== Homo sapiens GXYLT1 Glucoside xylosyltransferase 1 [Q4G148] ==

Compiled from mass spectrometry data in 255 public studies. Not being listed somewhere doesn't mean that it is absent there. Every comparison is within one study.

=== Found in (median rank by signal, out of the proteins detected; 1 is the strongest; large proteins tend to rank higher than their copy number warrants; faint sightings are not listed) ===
• blastocyst — rank 120 of 5800 (1 study)
• germinal vesicle oocytes — rank 650 of 6000 (1 study)
• 2-cell embryo — rank 1000 of 6100 (1 study)
• ERα-CALUX cells — rank 1800 of 4700 (1 study)
• hESC-derived organoids — rank 2300 of 7200 (1 study)
• Huh7 cells (Homo sapiens with Severe acute respiratory syndrome coronavirus 2) — rank 2100 of 5900 (2 studies, 1900 to 2300)
• A549 cells (Homo sapiens with Influenza A virus) — rank 2700 of 8600 (1 study)
• Caco-2 cells — rank 2400 of 7100 (2 studies, 2000 to 2900)
• induced hepatocytes — rank 2200 of 5900 (1 study)
• OV231 cells — rank 2500 of 7200 (1 study)
• 293T cells — rank 2600 of 7600 (1 study)
• 293T cells (Homo sapiens with Severe acute respiratory syndrome coronavirus 2) — rank 2600 of 7600 (1 study)
• iPSC-derived endothelial cells — rank 2400 of 6700 (1 study)
• Huh7 cells (Homo sapiens with SARS coronavirus) — rank 2400 of 6500 (1 study)
• U937 cells — rank 2600 of 7300 (1 study)
• IMR-90 cells — rank 2700 of 7500 (1 study)
• placenta — rank 1600 of 2500 (1 study)
• Huh7 cells (Homo sapiens with MERS coronavirus) — rank 2600 of 6900 (1 study)
• U2OS cells — rank 2500 of 5800 (12 studies, middle half 2100 to 2800)
• OVCAR-3 cells — rank 3100 of 8700 (2 studies, 2000 to 4100)
• Caco-2 cells (Homo sapiens with Severe acute respiratory syndrome coronavirus 2) — rank 2900 of 7400 (1 study)
• Ramos cells — rank 2800 of 6700 (2 studies, 1500 to 4000)
• HEK293T cells (Homo sapiens with Severe acute respiratory syndrome coronavirus 2) — rank 2500 of 5200 (1 study)
• cancer cell lines — rank 2900 of 6900 (2 studies, 2300 to 3500)
• A549 cells (Homo sapiens with Simian adenovirus Y25 with Severe acute respiratory syndrome coronavirus 2) — rank 2800 of 6400 (1 study)
• T-REx-293 cells — rank 3300 of 8900 (1 study)
• fibroblasts (Homo sapiens with Human betaherpesvirus 5) — rank 3000 of 6900 (1 study)
• cancer-associated fibroblasts — rank 2900 of 6400 (1 study)
• granulosa cells — rank 2500 of 4600 (3 studies, 2200 to 3800)
• Ishikawa cells — rank 3000 of 6800 (1 study)
• NCI-H660 cells — rank 3700 of 9500 (1 study)
• Huh7 cells — rank 3400 of 7900 (6 studies, 1900 to 4800)
• U-87 MG cells — rank 3400 of 7900 (2 studies, 2400 to 4500)
• LM2 cells — rank 3300 of 7400 (1 study)
• colorectal cancer organoids — rank 3100 of 6400 (1 study)
• Calu-3 cells — rank 3300 of 7400 (1 study)
• PEO1 cells — rank 3100 of 6300 (1 study)
• A549 cells — rank 3200 of 6500 (7 studies, 2400 to 6000)
• renal proximal tubular epithelial cells (Homo sapiens with BK polyomavirus) — rank 3400 of 7500 (1 study)
• LNCaP cells — rank 3700 of 8800 (1 study)
• RH36 cells — rank 2600 of 4300 (1 study)
• HFF-1 cells (Homo sapiens with Human betaherpesvirus 5) — rank 2800 of 5100 (1 study)
• prostate cancer cells — rank 3900 of 9600 (1 study)
• dermal fibroblasts — rank 3100 of 5900 (1 study)
• TT cells — rank 3600 of 8100 (1 study)
• renal proximal tubular epithelial cells — rank 3500 of 7500 (1 study)
• Flp-In 293 cells — rank 3500 of 7700 (1 study)
• GP2d cells — rank 3300 of 6700 (1 study)
• iPSC-derived cardiac cells — rank 3400 of 6800 (1 study)
• Ewing sarcoma cells — rank 3500 of 7300 (1 study)
• SK-MEL-28 cells — rank 4300 of 11000 (1 study)
• HMC3 cells — rank 3700 of 8100 (2 studies, 3300 to 4000)
• choroid plexus organoids — rank 3300 of 6300 (1 study)
• A673 cells — rank 3300 of 6300 (1 study)
• RD cells — rank 3600 of 7700 (2 studies, 2700 to 4600)
• iPSC-derived retinal pigment epithelium — rank 3600 of 7600 (1 study)
• Calu-3 cells (Homo sapiens with Severe acute respiratory syndrome coronavirus 2) — rank 3600 of 7400 (1 study)
• HEK293 Flp-In cells — rank 3800 of 8400 (1 study)
• KYSE-270 cells — rank 3800 of 8300 (1 study)
• COR-L24 cells — rank 3900 of 8500 (1 study)
• hepatocytes — rank 3100 of 5200 (2 studies, 2600 to 3600)
• patient-derived tumoroids — rank 3500 of 6600 (1 study)
• MRC-5 cells (Homo sapiens with Simian adenovirus Y25 with Severe acute respiratory syndrome coronavirus 2) — rank 3300 of 5900 (1 study)
• Merkel cell carcinoma xenograft tumor (Homo sapiens with Mus musculus) — rank 4500 of 11000 (1 study)
• ovarian tumor — rank 4100 of 8900 (1 study)
• PNT1A cells — rank 3200 of 5300 (1 study)
• fibroblasts — rank 3800 of 7300 (3 studies, 2700 to 4900)
• MDA-MB-231 cells — rank 4300 of 9300 (5 studies, 2900 to 5800)
• MRC-5 cells — rank 3400 of 5900 (1 study)
• SaOS-2 cells — rank 3700 of 7000 (1 study)
• AMO-1 cells — rank 3300 of 5300 (1 study)
• induced neurons — rank 4000 of 7800 (2 studies, 1500 to 6400)
• pancreatic duct-like organoids — rank 3200 of 5000 (2 studies, 2500 to 3800)
• SNU-C5 cells (Homo sapiens with Escherichia coli) — rank 4300 of 9100 (1 study)
• HEK293 cells — rank 3900 of 7200 (20 studies, middle half 3400 to 4400)
• HT-1080 cells — rank 4200 of 8500 (2 studies)
• HFF-1 cells — rank 3900 of 7200 (2 studies, 3600 to 4200)
• SU.86.86 cells — rank 4100 of 7900 (1 study)
• DLD-1 cells — rank 4500 of 9300 (2 studies, 4400 to 4500)
• HEK293T cells — rank 4000 of 7200 (16 studies, middle half 3300 to 4400)
• K029A cells — rank 3800 of 6600 (1 study)
• iPSC-derived cardiomyocytes — rank 4400 of 8800 (2 studies, 2700 to 6100)
• iPSC-derived myoblasts — rank 3600 of 5700 (1 study)
• SNU-C5 cells — rank 4200 of 8000 (1 study)
• H4 cells — rank 3400 of 5100 (1 study)
• cerebral organoids — rank 3300 of 4700 (1 study)
• HFFF-TERT fibroblasts (Homo sapiens with Human betaherpesvirus 5) — rank 4000 of 7000 (2 studies, 3500 to 4500)
• liver endothelial cells — rank 4400 of 8400 (1 study)
• HUVEC — rank 4200 of 7500 (4 studies, 2600 to 5300)
• liver spheroids — rank 3700 of 5900 (1 study)
• brain endothelial cells — rank 4500 of 8500 (1 study)
• fibroblasts (Homo sapiens with human cytomegalovirus) — rank 3900 of 6600 (1 study)
• A2780 cells — rank 4300 of 7600 (2 studies, 3700 to 4900)
• articular chondrocytes — rank 4200 of 7200 (1 study)
• HAP1 cells — rank 4200 of 7200 (8 studies, middle half 3500 to 4400)
• aortic endothelial cells — rank 4600 of 8600 (1 study)
• blood outgrowth endothelial cells — rank 4600 of 8300 (1 study)
• THP-1 cells — rank 3900 of 6100 (3 studies, 3600 to 4200)
• Ewing sarcoma xenograft tumors (Homo sapiens with Mus musculus) — rank 3700 of 5600 (1 study)
• liver sinusoidal endothelial cells — rank 4200 of 6800 (1 study)
• SW480 cells — rank 4600 of 8200 (4 studies, 4000 to 5000)
• pluripotent stem cells — rank 3800 of 5600 (1 study)
• lung endothelial cells — rank 4700 of 8500 (1 study)
• liver — rank 4300 of 7000 (3 studies, 3700 to 5100)
• MelJuSo cells — rank 4200 of 6700 (1 study)
• TIG-3 cells — rank 4200 of 6700 (1 study)
• MCF7 and T47D cells — rank 4400 of 7400 (1 study)
• OV81.2 cells — rank 4400 of 7200 (1 study)
• OECM-1 cells — rank 4200 of 6700 (1 study)
• glioma stem cells — rank 4300 of 7000 (1 study)
• HepG2 cells — rank 4700 of 8200 (8 studies, middle half 4500 to 5200)
• cardiac endothelial cells — rank 4800 of 8400 (1 study)
• 1321N1 cells — rank 5400 of 11000 (1 study)
• T47D cells — rank 4000 of 5800 (2 studies, 3200 to 4700)
• endothelial colony forming cells — rank 4800 of 8300 (1 study)
• MM.1S cells — rank 4600 of 7600 (2 studies, 4500 to 4600)
• placenta barrier model — rank 4400 of 7000 (1 study)
• LPS141 cells — rank 4800 of 8200 (1 study)
• ML-2 cells — rank 4000 of 5800 (1 study)
• 22Rv1 cells — rank 4100 of 6000 (2 studies, 3600 to 4500)
• lymphoma cell lines — rank 5000 of 9100 (1 study)
• Jurkat cells — rank 4600 of 7500 (5 studies, 4400 to 4700)
• kidney endothelial cells — rank 4900 of 8500 (1 study)
• RCC4 cells — rank 4200 of 6300 (1 study)
• urothelial cells — rank 4600 of 7500 (1 study)
• OVCAR-8 cells — rank 4200 of 6000 (1 study)
• kidney tubular epithelial cells — rank 5200 of 9200 (1 study)
• BT-20 cells — rank 4900 of 8100 (1 study)
• RKO cells — rank 4700 of 7300 (3 studies, 4600 to 4900)
• LX-2 cells — rank 4700 of 7300 (2 studies, 4400 to 4900)
• TEX cells — rank 4500 of 6800 (1 study)
• gastric cancer cell lines — rank 4800 of 7500 (1 study)
• retinal pigment epithelium — rank 4600 of 7100 (1 study)
• hepatic stellate cells — rank 4400 of 6400 (1 study)
• SH-SY5Y cells — rank 5100 of 8400 (5 studies, 4400 to 5800)
• SW620 cells — rank 4900 of 7900 (1 study)
• embryonic stem cells — rank 4600 of 6900 (3 studies, 3200 to 6600)
• embryoid bodies — rank 5500 of 9500 (1 study)
• HT-29 cells — rank 5500 of 9400 (2 studies, 5100 to 5800)
• PANC-1 cells — rank 5100 of 8200 (2 studies, 4500 to 5700)
• MCF7 cells — rank 5100 of 8000 (5 studies, 3000 to 5300)
• urothelial cells (Homo sapiens with BK polyomavirus) — rank 4900 of 7500 (1 study)
• HMy2.C1R cells — rank 5000 of 7700 (1 study)
• induced pluripotent stem cells — rank 5000 of 7800 (8 studies, middle half 3700 to 5300)
• GSC456 glioblastoma stem cells — rank 4800 of 7000 (1 study)
• THP-1 macrophages (Homo sapiens with Vaccinia virus) — rank 4900 of 7200 (1 study)
• KM12C cells — rank 4700 of 6800 (1 study)
• SK-MEL-147 cells — rank 5100 of 8000 (1 study)
• foreskin fibroblasts — rank 4900 of 7200 (1 study)
• K562 cells — rank 5100 of 7700 (2 studies, 4700 to 5500)
• BLM cells — rank 5100 of 7700 (1 study)
• lentoid bodies — rank 5400 of 8700 (1 study)
• SK-MEL-2 cells — rank 5200 of 8000 (1 study)
• fibroblasts (Homo sapiens with Murine respirovirus) — rank 5000 of 7300 (1 study)
• SW1463 cells — rank 5500 of 8600 (1 study)
• cultured cancer cells — rank 5400 of 8300 (1 study)
• A375 cells — rank 5600 of 8100 (3 studies, 5200 to 5900)
• colorectal tumor — rank 6300 of 10000 (1 study)
• iPSC-derived macrophages — rank 6000 of 9100 (1 study)
• HCT116 cells — rank 6400 of 9900 (2 studies, 6200 to 6600)
• head and neck squamous cell carcinoma tumor — rank 6400 of 9200 (1 study)
• MDA-MB-468 cells — rank 7000 of 11000 (1 study)

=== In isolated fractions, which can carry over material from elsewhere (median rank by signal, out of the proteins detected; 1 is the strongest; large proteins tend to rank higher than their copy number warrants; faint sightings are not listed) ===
• HEK293T cells, REEP5-positive ER membrane vesicles — rank 740 of 3700 (1 study)

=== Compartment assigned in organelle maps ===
• endoplasmic reticulum — MRC-5 cells, fibroblasts, liver, HEK293 cells, SGBS adipocytes, A549 cells

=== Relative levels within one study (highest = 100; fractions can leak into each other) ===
• HCC1954 cells 100, LCC2 cells 73, HCC1187 cells 72, BT-549 cells 71, down to HCC1569 cells 45
• CAL-51 cells 100, BT-20 cells 75, T47D cells 74, SUM149PT cells 71, down to MDA-MB-157 cells 54
• SUM185PE cells 100, MDA-MB-231 cells 86, MDA-MB-453 cells 77, BT-549 cells 71, down to HCC2157 cells 49
• KARPAS-45 cells 100, COG-LL-394h cells 92, ALL-PO cells 79, RCH-ACV cells 78, down to SEM cells 26
• U2OS cells 100, HEK293T cells 47, RPE1 cells 46, HCT116 cells 19
• fractions of HEK293T cells: REEP5-positive ER membrane vesicles 100, microsomes 23, whole 8
• fractions of HEK293T cells: SEC61b-positive ER membrane vesicles 100, microsomes 30, whole 13
• fractions of MDA-MB-231 cells: motile vesicles 100, large extracellular vesicles 80, blebbisomes 43, small extracellular vesicles 8

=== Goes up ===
• human 22Rv1 prostate cancer cells vs human RWPE-1 benign prostate epithelial cells | 22Rv1 prostate cancer cells vs benign RWPE-1 cells, both in MEM | 2x (n=3)
• human A549 lung carcinoma cells | cisplatin vs dimethylformamide vehicle | 1.5x (n=5)
• surgically resected breast tissue from patients with triple-negative breast cancer | triple-negative breast tumor vs matched adjacent non-tumor tissue | 3.5x (n=9)
• human Calu-3 lung adenocarcinoma cells | alpha variant SARS-CoV-2 (7 days) vs not infected | 1.3x (n=3)
• newly synthesized secreted proteins in culture medium of patient-derived colon organoids | microsatellite stable colorectal cancer vs healthy colon | 7.1x (n=3)
• embryoid bodies differentiated from human HS980 embryonic stem cells vs human HS980 embryonic stem cells | embryoid body differentiation vs undifferentiated stem cells | 1.4x (n=3)
• human HCT116 cells with auxin-inducible degron-tagged UPF1 | auxin-induced UPF1 depletion (12 h) vs DMSO | 1.6x (n=3)
• human HCT116 cells with auxin-inducible degron-tagged UPF1 | auxin-induced UPF1 depletion (15 h) vs DMSO | 1.5x (n=5)
• human HCT116 cells with auxin-inducible degron-tagged UPF1 | auxin-induced UPF1 depletion (24 h) vs DMSO | 1.6x (n=4)
• human HEK293 Flp-In T-REx cells | ATP5MG-tFT expression vs no fusion protein | quantified only in ATP5MG-tFT (n=4)
• human HEK cells with inducible His-tagged SPG7 | doxycycline-induced SPG7 E409Q vs uninduced (DMSO) | 1.6x (n=5)
• human HEK293T cells | chronic heat stress 39 °C for 4 days vs 37 °C, wild type | 1.6x (n=3)
• human HEK293T cells | chronic heat stress 39 °C for 4 days vs 37 °C, Hsp90α knockout | 1.6x (n=3)
• human HEK293T cells | chronic heat stress 39 °C for 4 days vs 37 °C, Hsp90β knockout | 1.7x (n=3)
• human HEK293T cells | DMAC1 knockout vs wild type | 1.5x (n=3)
• human HFF-1 foreskin fibroblasts | HCMV infection (72 h) vs mock, in wild-type cells | 2.6x (n=4)
• human HFF-1 foreskin fibroblasts | HCMV infection (48 h) vs mock, in ZAP knockout cells | 1.8x (n=4)
• human HFF-1 foreskin fibroblasts | HCMV infection (72 h) vs mock, in ZAP knockout cells | 2.2x (n=4)
• human HT-1080 fibrosarcoma cells | RSL3 vs vehicle (DMSO) | 1.3x (n=3)
• induced hepatocytes differentiated from human iPSCs in culture vs human induced pluripotent stem cells | induced hepatocytes vs iPSCs, both control | 2.3x (n=5)
• H9 human embryonic stem cells differentiating into induced neurons by NGN2 induction | day 2 vs day 0 of neuronal differentiation | 1.4x (n=2)
• H9 human embryonic stem cells differentiating into induced neurons by NGN2 induction | day 4 vs day 0 of neuronal differentiation | 1.9x (n=2)
• H9 human embryonic stem cells differentiating into induced neurons by NGN2 induction | day 6 vs day 0 of neuronal differentiation | 2.1x (n=2)
• H9 human embryonic stem cells differentiating into induced neurons by NGN2 induction | day 8 vs day 0 of neuronal differentiation | 2.1x (n=2); this study has 2 more such comparisons
• human iPSC-derived endothelial cells vs human induced pluripotent stem cells | iPSC-derived endothelial cells (day 21) vs undifferentiated iPSCs | 2.2x (n=3)
• human KOLF2.1J iPSCs differentiated into neurons in culture | day 21 of neuronal differentiation vs undifferentiated iPSCs | 2.1x (n=5)
• human Ff-I01 iPSCs differentiated into hepatocyte-like cells in 2D culture | day 4 of differentiation vs day 0 iPSCs | 2.3x (n=2)
• human Ff-I01 iPSCs differentiated into hepatocyte-like cells in 2D culture | day 7 of differentiation vs day 0 iPSCs | 4.8x (n=3)
• human Ff-I01 iPSCs differentiated into hepatocyte-like cells in 2D culture | day 9 of differentiation vs day 0 iPSCs | 3.9x (n=3)
• human Ff-I01 iPSCs differentiated into hepatocyte-like cells in 2D culture | day 11 of differentiation vs day 0 iPSCs | 4x (n=3); this study has 3 more such comparisons
• human LNCaP prostate cancer cells vs human RWPE-1 benign prostate epithelial cells | LNCaP prostate cancer cells vs benign RWPE-1 cells, both in MEM | 1.6x (n=3)
• human LNCaP cells | compound T (48 h) vs DMSO | 2x (n=3)
• membrane proteins from human lung adenocarcinoma cell lines | CL1-5 cell line vs CL1-0 cell line | 4.3x (n=3)
• conditioned medium of human MIA PaCa-2 cells | MMP15 siRNA vs control siRNA | 2.1x (n=3)
• human MM.1S multiple myeloma cells | E14 (1 µM, 18 h) vs DMSO | 1.5x (n=4)
• human NCI-H2030 lung cancer cells | CDS2 knockout vs control sgRNA | 2.1x (n=4)
• human PaTu-8902 pancreatic cancer cells | 5 uM brequinar (7 days) vs DMSO | 1.3x (n=3)
• human ReNcell neural stem cells differentiated into neurons | day 8 vs day 0 of neuronal induction, 3D culture | 1.6x (n=2)
• human ReNcell neural stem cells differentiated into neurons | day 18 vs day 0 of neuronal induction, 3D culture | 1.4x (n=2)
• human RKO colon carcinoma cells | vemurafenib-resistant vs vemurafenib-sensitive parental cells | 1.6x (n=7)
• human SH-SY5Y neuroblastoma cells | retinoic acid in 10% FBS for 6 days vs undifferentiated | 3.7x (n=3)
• human SH-SY5Y neuroblastoma cells | retinoic acid in 3% FBS for 6 days vs undifferentiated | 3.9x (n=3)
• undifferentiated human THP-1 monocytic cells | 20 nm ammonium gold nanoparticles (15 µg/mL, 24 h) vs untreated | 1.5x (n=3)
• PMA-differentiated human THP-1 macrophages | MVA infection (12 h) vs mock-infected (12 h) | 1.4x (n=2)
• PMA-differentiated human THP-1 macrophages | MVA infection with cytosine arabinoside (12 h) vs mock-infected (12 h) | 1.4x (n=2)
• human naive pluripotent stem cells differentiated in 2D culture toward trophectoderm | 2% DMSO vs N2B27 medium without DMSO | 2.5x
• human U937 promonocytic cells | DON vs untreated | 1.3x (n=3)
• human VL-17A cells (HepG2 derivative overexpressing alcohol dehydrogenase and CYP2E1) | 100 mM ethanol for 48 h vs untreated | 1.7x (n=5)
• secreted proteins in culture medium of human WI-26 fibroblasts | GRASP55 knockout vs wild type | 2x (n=4)

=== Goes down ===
• human BT-20 breast cancer cells | CD44 siRNA knockdown vs control | 1.4x (n=3)
• human C3A hepatocellular carcinoma cells | 3D culture vs 2D culture | 1.6x (n=3)
• human cerebral organoids derived from stem cells | day 70 vs day 0 of differentiation | 1.8x (n=4)
• human cerebral organoids derived from stem cells | day 120 vs day 0 of differentiation | 1.9x (n=4)
• human CHLA-25 Ewing sarcoma cells with doxycycline-inducible EWSR1-ERG shRNA | doxycycline-induced EWSR1-ERG knockdown vs untreated | 1.5x (n=3)
• human EW-3 Ewing sarcoma cells with doxycycline-inducible EWSR1-ERG shRNA | doxycycline-induced EWSR1-ERG knockdown vs untreated | 1.7x (n=3)
• laser-microdissected epithelial cells from human fallopian tube lesions and high-grade serous carcinoma | STIL vs FOXJ1-negative epithelium | 1.5x (n=8)
• human HAP1 wild-type cells | IFNγ vs untreated | 2.3x (n=3)
• human HCC827 lung adenocarcinoma cells | gefitinib-resistant HCC827/GR vs parental HCC827 | 2.8x (n=3)
• human Huh7.5 hepatoma cells transduced with lentivirus | dengue virus 2 infection vs mock, in empty-vector control cells | 1.7x (n=5)
• human iPSC-derived cells carrying doxycycline-inducible NGN2, cultured feeder-free | day 7 of neuronal induction vs undifferentiated iPSCs | 2.7x (n=3)
• human iPSC-derived cells carrying doxycycline-inducible NGN2, cultured feeder-free | day 14 of neuronal induction vs undifferentiated iPSCs | 2.6x (n=3)
• human K029A melanoma cells | chronic BRAF-inhibitor resistant vs parental, both DMSO-treated | 1.4x (n=3)
• immortalized human KM155C25 skeletal muscle satellite cells | differentiation day 1 (24 h) vs proliferating myoblasts (day -1) | 1.3x (n=3)
• immortalized human KM155C25 skeletal muscle satellite cells | differentiation day 2 (48 h) vs proliferating myoblasts (day -1) | 1.6x (n=3)
• immortalized human KM155C25 skeletal muscle satellite cells | differentiation day 3 (72 h) vs proliferating myoblasts (day -1) | 1.7x (n=3)
• immortalized human KM155C25 skeletal muscle satellite cells | differentiation day 4 (96 h) vs proliferating myoblasts (day -1) | 1.6x (n=3)
• human LUHMES cells differentiated towards neurons in culture | day 15 of differentiation vs day 0, wild type | 3.7x (n=3)
• human MCF-7 breast cancer cells FACS-sorted from 3D spheroids | co-culture with neural progenitor cells vs spheroids alone | 1.7x (n=4)
• human MDA-MB-231 breast cancer cells | CD44 siRNA knockdown vs control | 1.4x (n=3)
• serum-free culture medium of human MDA-MB-231 breast cancer cells | palbociclib (7 days) vs DMSO | 1.4x (n=3)
• human RD embryonal rhabdomyosarcoma cells | STAU1 knockdown vs control | 2.2x (n=3)
• primary human retinal endothelial cells | miR-143 mimic vs scrambled control miRNA | 4x (n=4)
• intact dorsal forebrain-enriched telencephalic organoids grown from human H9 embryonic stem cells | day 90 vs day 60 | 1.3x (n=3)
• human U-2 OS osteosarcoma cells | 32 °C vs 37 °C in CPSF6 knockdown cells | 1.6x (n=4)

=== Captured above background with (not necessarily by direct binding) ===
• streptavidin pull-downs of biotinylated proteins from human HEK293T cells transiently expressing APEX2 fusion proteins | GPER1-APEX2 proximity labelling vs APEX2-NES control | quantified only in GPER1-APEX2 (n=3)
• streptavidin pull-downs of biotinylated proteins from human HEK293T cells transiently expressing APEX2 fusion proteins | GPER1-APEX2 with estradiol vs APEX2-NES control | quantified only in GPER1-APEX2 + E2 (n=3)
• human HEK293T cells expressing EMC3-mScarlet epitope-tag constructs | ER-tag anti-HA IP vs control-tag IP | quantified only in ER IP (n=3)

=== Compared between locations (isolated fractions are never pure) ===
• Homo sapiens A549 cells | late vs early endosomes, infected without amphotericin B | 2.3x lower (n=3)
• Homo sapiens CD4+ T cells | membrane/organelle fraction vs cytosol, resting cells | 2.8x higher (n=3)
• laser-microdissected epithelial cells from human fallopian tube lesions and high-grade serous carcinoma | FOXJ1-positive vs FOXJ1-negative epithelium | 1.7x higher (n=25)
• human HEK293T cells expressing cleavable epitope-tagged REEP5 | microsomes vs cell lysate | 2.6x higher (n=3)
• human HEK293T cells expressing cleavable epitope-tagged SEC61b | microsomes vs cell lysate | 2.2x higher (n=3)
• Homo sapiens | hepatic stellate cells vs hepatocytes | 3.7x lower (n=3)
• Homo sapiens | liver sinusoidal endothelial cells vs hepatocytes | 3.8x lower (n=3)
• extracellular vesicles from human MDA-MB-231 breast cancer cells | MoVes vs small EVs | 12x higher (n=3)